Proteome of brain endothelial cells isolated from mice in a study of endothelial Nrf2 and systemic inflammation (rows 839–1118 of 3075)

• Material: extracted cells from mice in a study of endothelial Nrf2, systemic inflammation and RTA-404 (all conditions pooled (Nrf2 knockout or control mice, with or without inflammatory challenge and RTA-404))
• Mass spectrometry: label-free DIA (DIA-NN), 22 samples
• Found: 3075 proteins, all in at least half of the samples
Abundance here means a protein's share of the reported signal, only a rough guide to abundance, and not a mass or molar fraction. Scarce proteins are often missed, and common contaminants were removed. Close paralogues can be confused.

gene	amount (ppm)
Septin11	110
Ctsb	110
Dnm1l	110
Endod1	110
Parp1	110
Rps2	110
Ap2s1	110
Paics	110
Pllp	110
Ppfibp1	100
Etfdh	100
Psma2	100
Dlat	100
Rpl27	100
Ifit3	100
Gtf2i	100
Bub3	100
Srsf6	100
Agfg1	100
Ak4	100
Prkar2b	100
Ogfr	100
Erp44	100
Rps28	100
Rpl11	100
Sarnp	100
Akr1b10	100
Gbp9	100
Stra6	100
Pcca	100
Psma6	100
Spcs2	100
Esd	100
Stx4	100
Tgoln1	100
Add1	100
Slc6a11	100
Pla2g4a	100
Coro2b	100
Adgrf5	100
Dstn	100
Tln2	100
Drap1	99
Psmd12	99
Jup	99
Lap3	99
Sh3gl1	99
Sun2	99
Eogt	99
Dlg1	99
Anxa11	99
Gls	98
Sf3a3	98
Rhoc	98
Cpt2	98
Vwa5a	98
Fcho2	98
Tmed9	98
Wdr5	97
Rps17	97
Acadm	97
Hspa1l	97
Eif3c	97
Ctcf	97
Slc27a1	97
Skp1	97
Colgalt1	96
Cdc42bpb	96
Clptm1	96
Psme2	95
Rpl36	95
Ezr	95
Sncb	95
Ociad1	95
Bzw1	95
Ccar2	95
Psmb7	95
Cotl1	94
Gltp	94
Ndufv3	94
Hnrnpdl	94
Thrap3	94
Cyp2d22	94
Acot2	94
Chmp2b	93
Nipsnap3b	93
Dnajc8	93
Ctsh	93
Atp2b4	93
Serpinb9	93
Hacd2	93
Iigp1	93
Sh3glb1	93
G3bp1	93
Wasf2	93
Chmp6	92
Eif3f	92
Csnk2a1	92
Mtdh	92
Rcn2	92
Nup214	92
Srrt	92
Ap2a2	92
Cdc42ep1	91
Tpp1	91
Ilf3	91
Arl8b	91
Spr	91
Pccb	91
Enpp4	91
Stoml2	91
Rcc1	91
Exoc1	90
Psma7	90
Eif1a/Eif1ax	90
Cert1	90
Rps21	90
Bcap29	90
Hsdl1	90
Ak2	90
Inpp5k	90
Gbp5	90
Smap1	90
Sec31a	89
Map2k3	89
Serpinb6b	89
Atp6v1a	89
Exoc4	89
Clip1	89
Nop56	89
Tmod2	89
Nras	89
Ndufs3	88
Cnot1	88
Nmt1	88
Ddt	88
Cnn3	88
S100a13	88
Hdgfl3	88
Ube2n	88
Sar1a	88
Nipsnap1	88
Magoh/Magohb	87
Snrnp70	87
Znf207	87
Tpr	87
Tnks1bp1	87
Limch1	87
Cndp2	87
Aldh7a1	87
Vwf	87
Psmd11	87
M6pr	86
Ddx19a	86
Lonp1	85
Stx7	85
Dctn1	85
Smc1a	85
Flt1	85
Acot13	85
Crat	85
Cd200	85
Acsl6	84
Edf1	84
Rai14	84
Rab35	84
Gorasp2	84
Ncln	84
Gbe1	84
Sp100	84
Nudcd3	83
Rpl7	83
Opa1	83
Slc39a7	83
Ndufv1	83
Rras2	83
Hdgf	83
Mapre1	83
Rab11fip1	83
Arglu1	82
Mylk	82
Phf5a	82
Erap1	82
Psmc2	82
Gss	82
Farsb	82
Rab11fip5	82
Golim4	81
Nucb1	81
Psmd1	81
Mapk1	81
App	81
Rela	80
Fgb	80
Gmpr2	80
Epb41	80
Rprd1b	80
Csnk1a1	80
Tdrp	80
Prom1	80
Ddb1	80
Iars2	80
Nup93	79
Aspscr1	79
Sf3a1	79
Itprid2	79
Sf3b1	79
Rbm39	79
Prdx6	79
Denr	79
Epdr1	79
Ca1	79
Lamp2	79
Zyx	79
Uchl1	78
Git2	78
Ccdc47	78
Wdr37	78
Sae1	78
Sgpl1	78
Copa	77
Ndufb5	77
Srp54	77
Top1	77
Ndufs6	77
Fubp1	77
Ykt6	77
Apool	77
Fth1	76
Tubb3	76
Pgm5	76
Cyb5b	76
Mtch2	76
Camk2d	76
Spta1	76
Tor1aip1	76
Pdhx	76
Mia2	76
Erg	75
Eif2s2	75
Gng5	75
Sf3b2	75
Lrpap1	74
Ndufa5	74
Fmnl3	74
Ap1b1	74
Acta1/Actc1	74
Pgrmc1	74
Gdi1	74
Pxn	74
Trappc3	74
Pea15	74
Triobp	74
Eif3e	74
Eif3h	74
Hsdl2	74
Aimp1	74
Sf3a2	74
Serf2	73
Tnpo1	73
Acads	73
Adam10	73
Lsr	73
Dpp4	73
Ifi47	73
Lzic	73
Arhgef7	73
Fdps	73
Serpinb1a	73
Ptpn1	73
S100a9	73
Grb2	73
Armc10	73
Stxbp1	73
Ik	72
Snx2	72
Nedd4	72
Psmd7	72
Eif3b	72
Abcg2	72